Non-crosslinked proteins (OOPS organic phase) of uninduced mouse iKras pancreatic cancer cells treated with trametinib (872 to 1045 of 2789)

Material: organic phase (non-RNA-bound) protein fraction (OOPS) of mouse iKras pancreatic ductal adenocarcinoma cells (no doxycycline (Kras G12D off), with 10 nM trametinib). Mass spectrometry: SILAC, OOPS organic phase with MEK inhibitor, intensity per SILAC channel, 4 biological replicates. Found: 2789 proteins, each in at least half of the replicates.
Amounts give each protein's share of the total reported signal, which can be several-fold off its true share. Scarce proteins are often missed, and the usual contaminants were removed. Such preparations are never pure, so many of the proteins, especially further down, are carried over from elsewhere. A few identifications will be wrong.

872. Acsl5 (Long-chain-fatty-acid--CoA ligase 5) [Q8JZR0]	120 ppm
873. Manf (Mesencephalic astrocyte-derived neurotrophic factor) [Q9CXI5]	120 ppm
874. Psmd14 (26S proteasome non-ATPase regulatory subunit 14) [O35593]	120 ppm
875. Nudt21 (Cleavage and polyadenylation specificity factor subunit 5) [Q9CQF3]	120 ppm
876. Gorasp2 (Golgi reassembly-stacking protein 2) [Q99JX3]	120 ppm
877. Puf60 (Poly(U)-binding-splicing factor PUF60) [Q3UEB3]	120 ppm
878. Rdh10 (Retinol dehydrogenase 10) [Q8VCH7]	120 ppm
879. Usp14 (Ubiquitin carboxyl-terminal hydrolase 14) [Q9JMA1]	120 ppm
880. Ndufs3 (NADH dehydrogenase [ubiquinone] iron-sulfur protein 3, mitochondrial) [Q9DCT2]	120 ppm
881. Prune1 (Exopolyphosphatase PRUNE1) [Q8BIW1]	120 ppm
882. Cdc37 (Hsp90 co-chaperone Cdc37) [Q61081]	120 ppm
883. Pafah1b3 (Platelet-activating factor acetylhydrolase IB subunit alpha1) [Q61205]	120 ppm
884. Eif4a3 (Eukaryotic initiation factor 4A-III) [Q91VC3]	120 ppm
885. Napa (Alpha-soluble NSF attachment protein) [Q9DB05]	110 ppm
886. Txndc5 (Thioredoxin domain-containing protein 5) [Q91W90]	110 ppm
887. Csde1 (Cold shock domain-containing protein E1) [Q91W50]	110 ppm
888. Lypla1 (Acyl-protein thioesterase 1) [P97823]	110 ppm
889. Esyt2 (Extended synaptotagmin-2) [Q3TZZ7]	110 ppm
890. Bag6 (Large proline-rich protein BAG6) [Q9Z1R2]	110 ppm
891. Rps27l (Small ribosomal subunit protein eS27-like) [Q6ZWY3]	110 ppm
892. Pabpn1 (Polyadenylate-binding protein 2) [Q8CCS6]	110 ppm
893. Slc25a11 (Mitochondrial 2-oxoglutarate/malate carrier protein) [Q9CR62]	110 ppm
894. Nans (N-acetylneuraminate-9-phosphate synthase) [Q99J77]	110 ppm
895. Cops3 (COP9 signalosome complex subunit 3) [O88543]	110 ppm
896. Snx12 (Sorting nexin-12) [O70493]	110 ppm
897. Mcm4 (DNA replication licensing factor MCM4) [P49717]	110 ppm
898. Optn (Optineurin) [Q8K3K8]	110 ppm
899. Fkbp2 (Peptidyl-prolyl cis-trans isomerase FKBP2) [P45878]	110 ppm, detected in 3 of 4
900. Ipo9 (Importin-9) [Q91YE6]	110 ppm
901. Samhd1 (Deoxynucleoside triphosphate triphosphohydrolase SAMHD1) [Q60710]	110 ppm
902. Cdc5l (Cell division cycle 5-like protein) [Q6A068]	110 ppm
903. Mat2b (Methionine adenosyltransferase 2 subunit beta) [Q99LB6]	110 ppm
904. Acad9 (Complex I assembly factor ACAD9, mitochondrial) [Q8JZN5]	110 ppm
905. Eif3m (Eukaryotic translation initiation factor 3 subunit M) [Q99JX4]	110 ppm
906. Sarnp (SAP domain-containing ribonucleoprotein) [Q9D1J3]	110 ppm
907. Tsn (Translin) [Q62348]	110 ppm
908. Atl3 (Atlastin-3) [Q91YH5]	110 ppm
909. Ptpn11 (Tyrosine-protein phosphatase non-receptor type 11) [P35235]	110 ppm
910. Ap2m1 (AP-2 complex subunit mu) [P84091]	110 ppm
911. Nedd8 (Ubiquitin-like protein NEDD8) [P29595]	110 ppm
912. Sec61a1 (Protein transport protein Sec61 subunit alpha isoform 1) [P61620]	110 ppm
913. Elavl1 (ELAV-like protein 1) [P70372]	110 ppm
914. Nnt (NAD(P) transhydrogenase, mitochondrial) [Q61941]	110 ppm
915. Raly (RNA-binding protein Raly) [Q64012]	110 ppm
916. Rab18 (Ras-related protein Rab-18) [P35293]	110 ppm
917. Stk24 (Serine/threonine-protein kinase 24) [Q99KH8]	110 ppm
918. Ak3 (GTP:AMP phosphotransferase AK3, mitochondrial) [Q9WTP7]	110 ppm
919. Ruvbl2 (RuvB-like 2) [Q9WTM5]	110 ppm
920. Mrpl12 (Large ribosomal subunit protein bL12m) [Q9DB15]	110 ppm
921. Psma3 (Proteasome subunit alpha type-3) [O70435]	110 ppm
922. Sgta (Small glutamine-rich tetratricopeptide repeat-containing protein alpha) [Q8BJU0]	110 ppm
923. Psmb4 (Proteasome subunit beta type-4) [P99026]	110 ppm
924. Lin7c/Lin7a (Protein lin-7 homolog C) [O88952]	110 ppm
925. Timm8a1 (Mitochondrial import inner membrane translocase subunit Tim8 A) [Q9WVA2]	110 ppm
926. Smc2 (Structural maintenance of chromosomes protein 2) [Q8CG48]	110 ppm
927. Arhgef2 (Rho guanine nucleotide exchange factor 2) [Q60875]	110 ppm
928. Aacs (Acetoacetyl-CoA synthetase) [Q9D2R0]	110 ppm
929. Slc25a1 (Tricarboxylate transport protein, mitochondrial) [Q8JZU2]	110 ppm
930. Cops4 (COP9 signalosome complex subunit 4) [O88544]	110 ppm
931. Atp5pb (ATP synthase peripheral stalk subunit b, mitochondrial) [Q9CQQ7]	100 ppm
932. Ppp1cc (Serine/threonine-protein phosphatase PP1-gamma catalytic subunit) [P63087]	100 ppm
933. Hcfc1 (Host cell factor 1) [Q61191]	100 ppm
934. Arl8a/Arl8b (ADP-ribosylation factor-like protein 8A) [Q8VEH3]	100 ppm
935. Mcm5 (DNA replication licensing factor MCM5) [P49718]	100 ppm
936. Psmb7 (Proteasome subunit beta type-7) [P70195]	100 ppm
937. Myh14 (Myosin-14) [Q6URW6]	100 ppm
938. Itpa (Inosine triphosphate pyrophosphatase) [Q9D892]	100 ppm
939. Pls1 (Plastin-1) [Q3V0K9]	100 ppm
940. Cavin1 (Caveolae-associated protein 1) [O54724]	100 ppm
941. Glrx5 (Glutaredoxin-related protein 5, mitochondrial) [Q80Y14]	100 ppm
942. Tomm34 (Mitochondrial import receptor subunit TOM34) [Q9CYG7]	100 ppm
943. Casp8 (Caspase-8) [O89110]	100 ppm
944. Prpsap1 (Phosphoribosyl pyrophosphate synthase-associated protein 1) [Q9D0M1]	100 ppm
945. Gls (Glutaminase kidney isoform, mitochondrial) [D3Z7P3]	100 ppm
946. Arf5 (ADP-ribosylation factor 5) [P84084]	100 ppm
947. Ryr1 (Ryanodine receptor 1) [E9PZQ0]	100 ppm
948. Rtn3 (Reticulon-3) [Q9ES97]	100 ppm
949. Atp5me (ATP synthase F(0) complex subunit e, mitochondrial) [Q06185]	100 ppm
950. Ndufv1 (NADH dehydrogenase [ubiquinone] flavoprotein 1, mitochondrial) [Q91YT0]	100 ppm
951. Ndufv2 (NADH dehydrogenase [ubiquinone] flavoprotein 2, mitochondrial) [Q9D6J6]	100 ppm
952. Drg1 (Developmentally-regulated GTP-binding protein 1) [P32233]	100 ppm
953. Pgm2 (Phosphopentomutase) [Q7TSV4]	100 ppm
954. Hyou1 (Hypoxia up-regulated protein 1) [Q9JKR6]	100 ppm
955. Uso1 (General vesicular transport factor p115) [Q9Z1Z0]	100 ppm
956. Ak1 (Adenylate kinase isoenzyme 1) [Q9R0Y5]	100 ppm
957. Adi1 (Acireductone dioxygenase) [Q99JT9]	99 ppm
958. Afdn (Afadin) [Q9QZQ1]	99 ppm
959. Gsdmd (Gasdermin-D) [Q9D8T2]	99 ppm
960. Chmp4b (Charged multivesicular body protein 4b) [Q9D8B3]	98 ppm
961. Farp1 (FERM, ARHGEF and pleckstrin domain-containing protein 1) [F8VPU2]	98 ppm
962. Rbm39 (RNA-binding protein 39) [Q8VH51]	98 ppm
963. Igfbp7 (Insulin-like growth factor-binding protein 7) [Q61581]	98 ppm
964. Purb (Transcriptional regulator protein Pur-beta) [O35295]	98 ppm
965. Vbp1 (Prefoldin subunit 3) [P61759]	97 ppm
966. Cttn (Src substrate cortactin) [Q60598]	97 ppm
967. Scrn1 (Secernin-1) [Q9CZC8]	96 ppm
968. Pnp (Purine nucleoside phosphorylase) [P23492]	96 ppm
969. Dnm2 (Dynamin-2) [P39054]	96 ppm
970. Arl3 (ADP-ribosylation factor-like protein 3) [Q9WUL7]	96 ppm
971. Nsdhl (Sterol-4-alpha-carboxylate 3-dehydrogenase, decarboxylating) [Q9R1J0]	96 ppm
972. Ubxn1 (UBX domain-containing protein 1) [Q922Y1]	96 ppm
973. Scamp3 (Secretory carrier-associated membrane protein 3) [O35609]	96 ppm
974. Bub3 (Mitotic checkpoint protein BUB3) [Q9WVA3]	96 ppm
975. Fblim1 (Filamin-binding LIM protein 1) [Q71FD7]	95 ppm
976. Cdk5 (Cyclin-dependent kinase 5) [P49615]	95 ppm
977. Atp5mg (ATP synthase F(0) complex subunit g, mitochondrial) [Q9CPQ8]	95 ppm
978. Ddx6 (Probable ATP-dependent RNA helicase DDX6) [P54823]	95 ppm
979. Srsf10 (Serine/arginine-rich splicing factor 10) [Q9R0U0]	95 ppm
980. Nop58 (Nucleolar protein 58) [Q6DFW4]	95 ppm
981. Mtdh (Protein LYRIC) [Q80WJ7]	94 ppm
982. Dynlrb1 (Dynein light chain roadblock-type 1) [P62627]	94 ppm
983. Impdh2 (Inosine-5'-monophosphate dehydrogenase 2) [P24547]	94 ppm
984. Crot (Peroxisomal carnitine O-octanoyltransferase) [Q9DC50]	94 ppm
985. Acsl4 (Long-chain-fatty-acid--CoA ligase 4) [Q9QUJ7]	94 ppm
986. Hnrnpa0 (Heterogeneous nuclear ribonucleoprotein A0) [Q9CX86]	94 ppm
987. Atp5mk (ATP synthase F(0) complex subunit k, mitochondrial) [Q78IK2]	94 ppm
988. Rbpms (RNA-binding protein with multiple splicing) [Q9WVB0]	94 ppm
989. Prkar1a (cAMP-dependent protein kinase type I-alpha regulatory subunit) [Q9DBC7]	93 ppm
990. Ergic1 (Endoplasmic reticulum-Golgi intermediate compartment protein 1) [Q9DC16]	93 ppm
991. Ppp2r5d (Serine/threonine-protein phosphatase 2A 56 kDa regulatory subunit) [Q91V89]	92 ppm
992. Scfd1 (Sec1 family domain-containing protein 1) [Q8BRF7]	92 ppm
993. Tomm70 (Mitochondrial import receptor subunit TOM70) [Q9CZW5]	92 ppm
994. Slc25a13 (Electrogenic aspartate/glutamate antiporter SLC25A13, mitochondrial) [Q9QXX4]	92 ppm
995. Tmed9 (Transmembrane emp24 domain-containing protein 9) [Q99KF1]	91 ppm
996. Rock2 (Rho-associated protein kinase 2) [P70336]	91 ppm
997. Cope (Coatomer subunit epsilon) [O89079]	91 ppm
998. Lsm8 (U6 snRNA-associated Sm-like protein LSm8) [Q6ZWM4]	91 ppm
999. Edf1 (Endothelial differentiation-related factor 1) [Q9JMG1]	91 ppm
1000. Acads (Short-chain specific acyl-CoA dehydrogenase, mitochondrial) [Q07417]	91 ppm
1001. Ap3d1 (AP-3 complex subunit delta-1) [O54774]	91 ppm
1002. Dusp3 (Dual specificity protein phosphatase 3) [Q9D7X3]	91 ppm
1003. Atp6v1g1 (V-type proton ATPase subunit G 1) [Q9CR51]	90 ppm
1004. Gpd1 (Glycerol-3-phosphate dehydrogenase [NAD(+)], cytoplasmic) [P13707]	90 ppm
1005. Umps (Uridine 5'-monophosphate synthase) [P13439]	90 ppm
1006. Heatr1 (HEAT repeat-containing protein 1) [G3X9B1]	89 ppm
1007. Nrdc (Nardilysin) [Q8BHG1]	89 ppm
1008. Isoc2a (Isochorismatase domain-containing protein 2A) [P85094]	89 ppm
1009. Msln (Mesothelin) [Q61468]	88 ppm
1010. Snrpc (U1 small nuclear ribonucleoprotein C) [Q62241]	88 ppm
1011. Letm1 (Mitochondrial proton/calcium exchanger protein) [Q9Z2I0]	88 ppm
1012. Igf2bp1 (Insulin-like growth factor 2 mRNA-binding protein 1) [O88477]	88 ppm
1013. Tecr (Very-long-chain enoyl-CoA reductase) [Q9CY27]	87 ppm
1014. Rab21 (Ras-related protein Rab-21) [P35282]	87 ppm
1015. Hpcal1 (Hippocalcin-like protein 1) [P62748]	87 ppm
1016. Dut (Deoxyuridine 5'-triphosphate nucleotidohydrolase) [Q9CQ43]	87 ppm
1017. Fhl2 (Four and a half LIM domains protein 2) [O70433]	87 ppm
1018. Snx1 (Sorting nexin-1) [Q9WV80]	87 ppm
1019. Rbm14 (RNA-binding protein 14) [Q8C2Q3]	86 ppm
1020. Isyna1 (Inositol-3-phosphate synthase 1) [Q9JHU9]	86 ppm
1021. Sec24c (SEC24 homolog C, COPII coat complex component) [G3X972]	86 ppm
1022. Tbca (Tubulin-specific chaperone A) [P48428]	85 ppm
1023. Ugp2 (UTP--glucose-1-phosphate uridylyltransferase) [Q91ZJ5]	85 ppm
1024. Glod4 (Glyoxalase domain-containing protein 4) [Q9CPV4]	85 ppm
1025. Qki (KH domain-containing RNA-binding protein QKI) [Q9QYS9]	85 ppm
1026. Fkbp3 (Peptidyl-prolyl cis-trans isomerase FKBP3) [Q62446]	84 ppm
1027. Fxr1 (RNA-binding protein FXR1) [Q61584]	84 ppm
1028. Acin1 (Apoptotic chromatin condensation inducer in the nucleus) [Q9JIX8]	84 ppm
1029. Timm50 (Mitochondrial import inner membrane translocase subunit TIM50) [Q9D880]	84 ppm
1030. Vps26a (Vacuolar protein sorting-associated protein 26A) [P40336]	84 ppm
1031. Parp1 (Poly [ADP-ribose] polymerase 1) [P11103]	83 ppm
1032. Rpl35 (Large ribosomal subunit protein uL29) [Q6ZWV7]	83 ppm
1033. Ogt (UDP-N-acetylglucosamine--peptide N-acetylglucosaminyltransferase 110 kDa subunit) [Q8CGY8]	83 ppm
1034. Itgb1 (Integrin beta-1) [P09055]	83 ppm
1035. Itpr3 (Inositol 1,4,5-trisphosphate-gated calcium channel ITPR3) [P70227]	83 ppm
1036. Niban1 (Protein Niban 1) [Q3UW53]	83 ppm
1037. Ddx39a (ATP-dependent RNA helicase DDX39A) [Q8VDW0]	82 ppm
1038. Stxbp2 (Syntaxin-binding protein 2) [Q64324]	82 ppm
1039. Nrbp1 (Nuclear receptor-binding protein) [Q99J45]	82 ppm
1040. Ostf1 (Osteoclast-stimulating factor 1) [Q62422]	82 ppm
1041. Cops8 (COP9 signalosome complex subunit 8) [Q8VBV7]	82 ppm
1042. Abcd3 (ATP-binding cassette sub-family D member 3) [P55096]	82 ppm
1043. Aldh16a1 (Aldehyde dehydrogenase family 16 member A1) [Q571I9]	82 ppm
1044. Dynll1 (Dynein light chain 1, cytoplasmic) [P63168]	81 ppm, detected in 3 of 4
1045. Adh7 (All-trans-retinol dehydrogenase [NAD(+)] ADH7) [Q64437]	81 ppm